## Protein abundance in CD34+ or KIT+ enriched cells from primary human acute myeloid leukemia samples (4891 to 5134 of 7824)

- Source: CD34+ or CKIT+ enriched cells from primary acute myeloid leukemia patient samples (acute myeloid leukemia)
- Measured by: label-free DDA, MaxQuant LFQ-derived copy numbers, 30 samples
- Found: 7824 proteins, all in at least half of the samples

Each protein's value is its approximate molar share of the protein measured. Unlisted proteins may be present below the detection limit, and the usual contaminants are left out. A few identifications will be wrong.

Rank	Gene name	Accession	Name	Abundance (ppm)	Detected in
4891	UBR1	Q8IWV7	E3 ubiquitin-protein ligase UBR1	0.47	30/30
4892	CHD2	O14647	Chromodomain-helicase-DNA-binding protein 2	0.47	30/30
4893	METTL17	Q9H7H0	Ribosome assembly protein METTL17, mitochondrial	0.47	28/30
4894	BANP	Q8N9N5	Protein BANP	0.47	29/30
4895	CCDC59	Q9P031	Thyroid transcription factor 1-associated protein 26	0.47	30/30
4896	NAGPA	Q9UK23	N-acetylglucosamine-1-phosphodiester alpha-N-acetylglucosaminidase	0.47	29/30
4897	SMYD3	Q9H7B4	Histone-lysine N-methyltransferase SMYD3	0.47	28/30
4898	OMA1	Q96E52	Metalloendopeptidase OMA1, mitochondrial	0.47	30/30
4899	TNIP1	Q15025	TNFAIP3-interacting protein 1	0.47	30/30
4900	RARS2	Q5T160	Probable arginine--tRNA ligase, mitochondrial	0.47	30/30
4901	THAP11	Q96EK4	THAP domain-containing protein 11	0.47	30/30
4902	METTL21A	Q8WXB1	Protein N-lysine methyltransferase METTL21A	0.47	30/30
4903	EGLN1	Q9GZT9	Egl nine homolog 1	0.47	26/30
4904	FAAH	O00519	Fatty-acid amide hydrolase 1	0.47	24/30
4905	FOXK2	Q01167	Forkhead box protein K2	0.47	29/30
4906	ARHGEF40	Q8TER5	Rho guanine nucleotide exchange factor 40	0.47	30/30
4907	TAPT1	Q6NXT6	Transmembrane anterior posterior transformation protein 1 homolog	0.47	30/30
4908	FN1	P02751	Fibronectin	0.46	30/30
4909	PRMT3	O60678	Protein arginine N-methyltransferase 3	0.46	30/30
4910	MAPK12	P53778	Mitogen-activated protein kinase 12	0.46	23/30
4911	CD99L2	Q8TCZ2	CD99 antigen-like protein 2	0.46	30/30
4912	HIRA	P54198	Protein HIRA	0.46	30/30
4913	KIAA2013	Q8IYS2	Uncharacterized protein KIAA2013	0.46	30/30
4914	TMEM219	Q86XT9	Insulin-like growth factor-binding protein 3 receptor	0.46	28/30
4915	THAP12	O43422	52 kDa repressor of the inhibitor of the protein kinase	0.46	29/30
4916	NADK	O95544	NAD kinase	0.46	29/30
4917	SFT2D2	O95562	Vesicle transport protein SFT2B	0.46	27/30
4918	FDX2	Q6P4F2	Ferredoxin-2, mitochondrial	0.46	29/30
4919	UBASH3B	Q8TF42	Ubiquitin-associated and SH3 domain-containing protein B	0.46	26/30
4920	SPRYD7	Q5W111	SPRY domain-containing protein 7	0.46	30/30
4921	C5orf22	Q49AR2	UPF0489 protein C5orf22	0.46	30/30
4922	ARID3A	Q99856	AT-rich interactive domain-containing protein 3A	0.46	30/30
4923	JAK1	P23458	Tyrosine-protein kinase JAK1	0.46	30/30
4924	GLIPR1	P48060	Glioma pathogenesis-related protein 1	0.46	27/30
4925	RIPK2	O43353	Receptor-interacting serine/threonine-protein kinase 2	0.46	28/30
4926	NEDD1	Q8NHV4	Protein NEDD1	0.46	30/30
4927	CREBBP	Q92793	CREB-binding protein	0.46	30/30
4928	DHX33	Q9H6R0	ATP-dependent RNA helicase DHX33	0.46	29/30
4929	AP5S1	Q9NUS5	AP-5 complex subunit sigma-1	0.46	30/30
4930	COMTD1	Q86VU5	Catechol O-methyltransferase domain-containing protein 1	0.46	27/30
4931	RIOK1	Q9BRS2	Serine/threonine-protein kinase RIO1	0.46	30/30
4932	NMRAL1	Q9HBL8	NmrA-like family domain-containing protein 1	0.46	28/30
4933	DHX40	Q8IX18	Probable ATP-dependent RNA helicase DHX40	0.46	30/30
4934	EIF2AK4	Q9P2K8	eIF-2-alpha kinase GCN2	0.46	30/30
4935	EI24	O14681	Etoposide-induced protein 2.4 homolog	0.46	29/30
4936	EIF4ENIF1	Q9NRA8	Eukaryotic translation initiation factor 4E transporter	0.45	30/30
4937	DECR2	Q9NUI1	Peroxisomal 2,4-dienoyl-CoA reductase [(3E)-enoyl-CoA-producing]	0.45	29/30
4938	PRXL2B	Q8TBF2	Prostamide/prostaglandin F synthase	0.45	30/30
4939	MRPL57	Q9BQC6	Large ribosomal subunit protein mL63	0.45	27/30
4940	ANKS1A	Q92625	Ankyrin repeat and SAM domain-containing protein 1A	0.45	30/30
4941	BRAP	Q7Z569	BRCA1-associated protein	0.45	30/30
4942	EP400	Q96L91	E1A-binding protein p400	0.45	30/30
4943	CHTF8	P0CG13	Chromosome transmission fidelity protein 8 homolog	0.45	25/30
4944	DDX59	Q5T1V6	Probable ATP-dependent RNA helicase DDX59	0.45	30/30
4945	STK3	Q13188	Serine/threonine-protein kinase 3	0.45	30/30
4946	FAM117A	Q9C073	Protein FAM117A	0.45	28/30
4947	ANO6	Q4KMQ2	Anoctamin-6	0.45	30/30
4948	WDR7	Q9Y4E6	WD repeat-containing protein 7	0.45	30/30
4949	PLCB3	Q01970	1-phosphatidylinositol 4,5-bisphosphate phosphodiesterase beta-3	0.45	30/30
4950	PNPLA2	Q96AD5	Patatin-like phospholipase domain-containing protein 2	0.45	29/30
4951	SETDB1	Q15047	Histone-lysine N-methyltransferase SETDB1	0.44	30/30
4952	FOCAD	Q5VW36	Focadhesin	0.44	30/30
4953	AFTPH	Q6ULP2	Aftiphilin	0.44	30/30
4954	TBC1D22A	Q8WUA7	TBC1 domain family member 22A	0.44	30/30
4955	PRMT6	Q96LA8	Protein arginine N-methyltransferase 6	0.44	30/30
4956	SLC25A25	Q6KCM7	Mitochondrial adenyl nucleotide antiporter SLC25A25	0.44	27/30
4957	GEMIN8	Q9NWZ8	Gem-associated protein 8	0.44	29/30
4958	INPP5F	Q9Y2H2	Phosphatidylinositide phosphatase SAC2	0.44	30/30
4959	ELOVL1	Q9BW60	Very long chain fatty acid elongase 1	0.44	30/30
4960	SMARCAD1	Q9H4L7	SWI/SNF-related matrix-associated actin-dependent regulator of chromatin subfamily A containing DEAD/H box 1	0.44	30/30
4961	C22orf39	Q6P5X5	Synaptic plasticity regulator PANTS	0.44	29/30
4962	ARK2N	Q96B23	Protein ARK2N	0.44	30/30
4963	IPO13	O94829	Importin-13	0.44	30/30
4964	SLC29A1	Q99808	Equilibrative nucleoside transporter 1	0.44	30/30
4965	ZNF800	Q2TB10	Zinc finger protein 800	0.44	29/30
4966	HAUS1	Q96CS2	HAUS augmin-like complex subunit 1	0.44	30/30
4967	TMEM175	Q9BSA9	Endosomal/lysosomal proton channel TMEM175	0.44	30/30
4968	ADAM17	P78536	Disintegrin and metalloproteinase domain-containing protein 17	0.44	30/30
4969	GTPBP3	Q969Y2	5-taurinomethyluridine-[tRNA] synthase subunit GTPB3, mitochondrial	0.44	29/30
4970	MAP4K2	Q12851	Mitogen-activated protein kinase kinase kinase kinase 2	0.44	30/30
4971	PAN3	Q58A45	PAN2-PAN3 deadenylation complex subunit PAN3	0.44	30/30
4972	PUS10	Q3MIT2	tRNA pseudouridine synthase Pus10	0.44	29/30
4973	UBE2C	O00762	Ubiquitin-conjugating enzyme E2 C	0.44	23/30
4974	RANBP10	Q6VN20	Ran-binding protein 10	0.44	30/30
4975	PHF21A	Q96BD5	PHD finger protein 21A	0.44	30/30
4976	ZNF140	P52738	Zinc finger protein 140	0.44	16/30
4977	PAG1	Q9NWQ8	Phosphoprotein associated with glycosphingolipid-enriched microdomains 1	0.44	27/30
4978	PI4KB	Q9UBF8	Phosphatidylinositol 4-kinase beta	0.44	30/30
4979	KATNB1	Q9BVA0	Katanin p80 WD40 repeat-containing subunit B1	0.44	30/30
4980	SERPINA3	P01011	Alpha-1-antichymotrypsin	0.44	29/30
4981	ZBTB44	Q8NCP5	Zinc finger and BTB domain-containing protein 44	0.43	28/30
4982	TRIM14	Q14142	Tripartite motif-containing protein 14	0.43	28/30
4983	MORC2	Q9Y6X9	ATPase MORC2	0.43	30/30
4984	TMEM41A	Q96HV5	Transmembrane protein 41A	0.43	30/30
4985	FAM133B	Q5BKY9	Protein FAM133B	0.43	25/30
4986	KDM5D	Q9BY66	Lysine-specific demethylase 5D	0.43	30/30
4987	ING1	Q9UK53	Inhibitor of growth protein 1	0.43	29/30
4988	APTX	Q7Z2E3	Aprataxin	0.43	29/30
4989	SPATA20	Q8TB22	Spermatogenesis-associated protein 20	0.43	27/30
4990	TLE4	Q04727	Transducin-like enhancer protein 4	0.43	30/30
4991	UXS1	Q8NBZ7	UDP-glucuronic acid decarboxylase 1	0.43	29/30
4992	DEGS1	O15121	Sphingolipid delta(4)-desaturase DES1	0.43	28/30
4993	INTS15	Q96N11	Integrator complex subunit 15	0.43	30/30
4994	UBE3C	Q15386	Ubiquitin-protein ligase E3C	0.43	30/30
4995	TWSG1	Q9GZX9	Twisted gastrulation protein homolog 1	0.43	28/30
4996	KHDC4	Q7Z7F0	KH homology domain-containing protein 4	0.43	29/30
4997	RPP25	Q9BUL9	Ribonuclease P protein subunit p25	0.43	29/30
4998	HS2ST1	Q7LGA3	Heparan sulfate 2-O-sulfotransferase 1	0.42	29/30
4999	LARP6	Q9BRS8	La-related protein 6	0.42	18/30
5000	KEAP1	Q14145	Kelch-like ECH-associated protein 1	0.42	30/30
5001	ITFG2	Q969R8	KICSTOR complex protein ITFG2	0.42	30/30
5002	TGM2	P21980	Protein-glutamine gamma-glutamyltransferase 2	0.42	28/30
5003	ZFYVE19	Q96K21	Abscission/NoCut checkpoint regulator	0.42	29/30
5004	TARBP1	Q13395	tRNA (guanosine(18)-2'-O)-methyltransferase TARBP1	0.42	30/30
5005	RBFA	Q8N0V3	Putative ribosome-binding factor A, mitochondrial	0.42	26/30
5006	PADI4	Q9UM07	Protein-arginine deiminase type-4	0.42	20/30
5007	TMBIM6	P55061	Bax inhibitor 1	0.42	30/30
5008	MED19	A0JLT2	Mediator of RNA polymerase II transcription subunit 19	0.42	30/30
5009	ICMT	O60725	Protein-S-isoprenylcysteine O-methyltransferase	0.42	29/30
5010	ATP11B	Q9Y2G3	Phospholipid-transporting ATPase IF	0.42	30/30
5011	ANAPC4	Q9UJX5	Anaphase-promoting complex subunit 4	0.42	30/30
5012	PRKAA2	P54646	5'-AMP-activated protein kinase catalytic subunit alpha-2	0.42	30/30
5013	GRAP	Q13588	GRB2-related adapter protein	0.42	27/30
5014	RAB12	Q6IQ22	Ras-related protein Rab-12	0.42	30/30
5015	ZDHHC13	Q8IUH4	Palmitoyltransferase ZDHHC13	0.42	30/30
5016	CBFA2T3	O75081	Protein CBFA2T3	0.42	27/30
5017	REEP4	Q9H6H4	Receptor expression-enhancing protein 4	0.42	28/30
5018	ZNF511	Q8NB15	Zinc finger protein 511	0.42	30/30
5019	C1orf174	Q8IYL3	UPF0688 protein C1orf174	0.42	30/30
5020	TMEM41B	Q5BJD5	Transmembrane protein 41B	0.42	30/30
5021	SIRT6	Q8N6T7	NAD-dependent protein deacylase sirtuin-6	0.42	30/30
5022	MALSU1	Q96EH3	Mitochondrial assembly of ribosomal large subunit protein 1	0.42	30/30
5023	PTDSS2	Q9BVG9	Phosphatidylserine synthase 2	0.42	30/30
5024	ZNHIT2	Q9UHR6	Zinc finger HIT domain-containing protein 2	0.42	29/30
5025	GDAP2	Q9NXN4	Ganglioside-induced differentiation-associated protein 2	0.42	30/30
5026	PSD4	Q8NDX1	PH and SEC7 domain-containing protein 4	0.41	29/30
5027	EZH2	Q15910	Histone-lysine N-methyltransferase EZH2	0.41	30/30
5028	CRADD	P78560	Death domain-containing protein CRADD	0.41	29/30
5029	OSBPL2	Q9H1P3	Oxysterol-binding protein-related protein 2	0.41	30/30
5030	ISG20	Q96AZ6	Interferon-stimulated gene 20 kDa protein	0.41	28/30
5031	IGKV3D-11/IGKV3-11	A0A0A0MRZ8	Immunoglobulin kappa variable 3D-11	0.41	22/30
5032	CFAP410	O43822	Cilia- and flagella-associated protein 410	0.41	30/30
5033	MAN1B1	Q9UKM7	Endoplasmic reticulum mannosyl-oligosaccharide 1,2-alpha-mannosidase	0.41	30/30
5034	OSBPL5	Q9H0X9	Oxysterol-binding protein-related protein 5	0.41	29/30
5035	PINX1	Q96BK5	PIN2/TERF1-interacting telomerase inhibitor 1	0.41	30/30
5036	JUNB	P17275	Transcription factor JunB	0.41	30/30
5037	RRP36	Q96EU6	Ribosomal RNA processing protein 36 homolog	0.41	29/30
5038	C4orf33	Q8N1A6	UPF0462 protein C4orf33	0.41	27/30
5039	SIRPB1	O00241	Signal-regulatory protein beta-1	0.41	28/30
5040	MED12	Q93074	Mediator of RNA polymerase II transcription subunit 12	0.41	30/30
5041	TJAP1	Q5JTD0	Tight junction-associated protein 1	0.41	30/30
5042	HSD17B7	P56937	3-keto-steroid reductase/17-beta-hydroxysteroid dehydrogenase 7	0.41	29/30
5043	CHAF1B	Q13112	Chromatin assembly factor 1 subunit B	0.41	30/30
5044	SMG8	Q8ND04	Nonsense-mediated mRNA decay factor SMG8	0.41	30/30
5045	FNDC3A	Q9Y2H6	Fibronectin type-III domain-containing protein 3A	0.41	30/30
5046	POM121C	A8CG34	Nuclear envelope pore membrane protein POM 121C	0.41	30/30
5047	UIMC1	Q96RL1	BRCA1-A complex subunit RAP80	0.4	30/30
5048	BRD1	O95696	Bromodomain-containing protein 1	0.4	30/30
5049	EMB	Q6PCB8	Embigin	0.4	27/30
5050	SLC38A10	Q9HBR0	Solute carrier family 38 member 10	0.4	30/30
5051	CHD1	O14646	Chromodomain-helicase-DNA-binding protein 1	0.4	30/30
5052	TRIM26	Q12899	Tripartite motif-containing protein 26	0.4	30/30
5053	SEPSECS	Q9HD40	O-phosphoseryl-tRNA(Sec) selenium transferase	0.4	29/30
5054	GPCPD1	Q9NPB8	Glycerophosphocholine phosphodiesterase GPCPD1	0.4	30/30
5055	SHTN1	A0MZ66	Shootin-1	0.4	15/30
5056	HLA-F	P30511	HLA class I histocompatibility antigen, alpha chain F	0.4	29/30
5057	TP53I11	O14683	Tumor protein p53-inducible protein 11	0.4	25/30
5058	SLC16A1	P53985	Monocarboxylate transporter 1	0.4	27/30
5059	ING3	Q9NXR8	Inhibitor of growth protein 3	0.4	30/30
5060	GAPT	Q8N292	Protein GAPT	0.4	27/30
5061	PDCD2	Q16342	Programmed cell death protein 2	0.4	27/30
5062	KIFC1	Q9BW19	Kinesin-like protein KIFC1	0.4	29/30
5063	ZMYM2	Q9UBW7	Zinc finger MYM-type protein 2	0.4	30/30
5064	MED15	Q96RN5	Mediator of RNA polymerase II transcription subunit 15	0.4	30/30
5065	WDR83	Q9BRX9	WD repeat domain-containing protein 83	0.4	29/30
5066	PI4K2A	Q9BTU6	Phosphatidylinositol 4-kinase type 2-alpha	0.4	28/30
5067	POLR1H	Q9P1U0	DNA-directed RNA polymerase I subunit RPA12	0.4	27/30
5068	RBL2	Q08999	Retinoblastoma-like protein 2	0.4	30/30
5069	TFDP1	Q14186	Transcription factor Dp-1	0.4	30/30
5070	SLFN11	Q7Z7L1	Schlafen family member 11	0.4	28/30
5071	SNX9	Q9Y5X1	Sorting nexin-9	0.4	23/30
5072	ITCH	Q96J02	E3 ubiquitin-protein ligase Itchy homolog	0.4	30/30
5073	MSL2	Q9HCI7	E3 ubiquitin-protein ligase MSL2	0.4	28/30
5074	ACTR8	Q9H981	Actin-related protein 8	0.4	30/30
5075	ERGIC2	Q96RQ1	Endoplasmic reticulum-Golgi intermediate compartment protein 2	0.4	30/30
5076	FBXO3	Q9UK99	F-box only protein 3	0.4	28/30
5077	ANO10	Q9NW15	Anoctamin-10	0.4	28/30
5078	LMO2	P25791	Rhombotin-2	0.4	26/30
5079	VRK2	Q86Y07	Serine/threonine-protein kinase VRK2	0.39	29/30
5080	ZCCHC9	Q8N567	Zinc finger CCHC domain-containing protein 9	0.39	28/30
5081	E2F3	O00716	Transcription factor E2F3	0.39	30/30
5082	ANAPC16	Q96DE5	Anaphase-promoting complex subunit 16	0.39	26/30
5083	MARVELD1	Q9BSK0	MARVEL domain-containing protein 1	0.39	28/30
5084	SPC25	Q9HBM1	Kinetochore protein Spc25	0.39	26/30
5085	STK17B	O94768	Serine/threonine-protein kinase 17B	0.39	30/30
5086	HELLS	Q9NRZ9	Lymphoid-specific helicase	0.39	28/30
5087	CD300LF	Q8TDQ1	CMRF35-like molecule 1	0.39	29/30
5088	ATP8A1	Q9Y2Q0	Phospholipid-transporting ATPase IA	0.39	30/30
5089	MICALL1	Q8N3F8	MICAL-like protein 1	0.39	29/30
5090	FASTKD2	Q9NYY8	FAST kinase domain-containing protein 2, mitochondrial	0.39	29/30
5091	MTMR3	Q13615	Phosphatidylinositol-3,5-bisphosphate 3-phosphatase MTMR3	0.39	30/30
5092	BOLA3	Q53S33	BolA-like protein 3	0.39	25/30
5093	IGLL1	P15814	Immunoglobulin lambda-like polypeptide 1	0.39	20/30
5094	ING5	Q8WYH8	Inhibitor of growth protein 5	0.39	30/30
5095	ANAPC5	Q9UJX4	Anaphase-promoting complex subunit 5	0.39	30/30
5096	TMEM184C	Q9NVA4	Transmembrane protein 184C	0.39	29/30
5097	QRSL1	Q9H0R6	Glutamyl-tRNA(Gln) amidotransferase subunit A, mitochondrial	0.39	29/30
5098	ARL14EP	Q8N8R7	ARL14 effector protein	0.39	30/30
5099	SURF2	Q15527	Surfeit locus protein 2	0.39	27/30
5100	CAND2	O75155	Cullin-associated NEDD8-dissociated protein 2	0.39	30/30
5101	ATP2B1	P20020	Plasma membrane calcium-transporting ATPase 1	0.39	30/30
5102	WIPI2	Q9Y4P8	WD repeat domain phosphoinositide-interacting protein 2	0.39	30/30
5103	ABCC1	P33527	Multidrug resistance-associated protein 1	0.39	30/30
5104	COG6	Q9Y2V7	Conserved oligomeric Golgi complex subunit 6	0.39	30/30
5105	FUT8	Q9BYC5	Alpha-(1,6)-fucosyltransferase	0.39	28/30
5106	ACOT11	Q8WXI4	Acyl-coenzyme A thioesterase 11	0.39	28/30
5107	MED31	Q9Y3C7	Mediator of RNA polymerase II transcription subunit 31	0.39	30/30
5108	GABPB1	Q06547	GA-binding protein subunit beta-1	0.39	30/30
5109	TBC1D1	Q86TI0	TBC1 domain family member 1	0.39	30/30
5110	PCNT	O95613	Pericentrin	0.39	30/30
5111	SORT1	Q99523	Sortilin	0.38	22/30
5112	NCAPG2	Q86XI2	Condensin-2 complex subunit G2	0.38	29/30
5113	N4BP2L1	Q5TBK1	NEDD4-binding protein 2-like 1	0.38	29/30
5114	FAM120C	Q9NX05	Constitutive coactivator of PPAR-gamma-like protein 2	0.38	29/30
5115	ACACA	Q13085	Acetyl-CoA carboxylase 1	0.38	30/30
5116	TUBB2B	Q9BVA1	Tubulin beta-2B chain	0.38	30/30
5117	GNL3L	Q9NVN8	Guanine nucleotide-binding protein-like 3-like protein	0.38	30/30
5118	HK3	P52790	Hexokinase-3	0.38	23/30
5119	ARL11	Q969Q4	ADP-ribosylation factor-like protein 11	0.38	28/30
5120	UTP25	Q68CQ4	U3 small nucleolar RNA-associated protein 25 homolog	0.38	30/30
5121	USP19	O94966	Ubiquitin carboxyl-terminal hydrolase 19	0.38	30/30
5122	NAA80	Q93015	N-alpha-acetyltransferase 80	0.38	27/30
5123	LRCH1	Q9Y2L9	Leucine-rich repeat and calponin homology domain-containing protein 1	0.38	30/30
5124	SERINC3	Q13530	Serine incorporator 3	0.38	29/30
5125	MROH1	Q8NDA8	Maestro heat-like repeat-containing protein family member 1	0.38	30/30
5126	EDEM3	Q9BZQ6	ER degradation-enhancing alpha-mannosidase-like protein 3	0.38	30/30
5127	SPEN	Q96T58	Msx2-interacting protein	0.38	30/30
5128	CCDC137	Q6PK04	Coiled-coil domain-containing protein 137	0.38	23/30
5129	HACL1	Q9UJ83	2-hydroxyacyl-CoA lyase 1	0.38	29/30
5130	PEX5	P50542	Peroxisomal targeting signal 1 receptor	0.38	29/30
5131	ZNF384	Q8TF68	Zinc finger protein 384	0.38	30/30
5132	TMF1	P82094	TATA element modulatory factor	0.38	30/30
5133	FSAF1	Q8NDD1	40S small subunit processome assembly factor 1	0.37	28/30
5134	PNISR	Q8TF01	Arginine/serine-rich protein PNISR	0.37	30/30